IK IK cytokine, Canis lupus

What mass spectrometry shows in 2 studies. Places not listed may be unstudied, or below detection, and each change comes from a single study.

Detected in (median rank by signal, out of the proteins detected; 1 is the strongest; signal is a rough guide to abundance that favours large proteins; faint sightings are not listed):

- SI-6 cells (Canis lupus familiaris with Influenza A virus) — no. 840 of 1300 (1 study)
- MDCK cells (Canis lupus familiaris with Influenza A virus) — no. 850 of 1300 (1 study)
- endothelial colony-forming cells — no. 3200 of 7200 (1 study)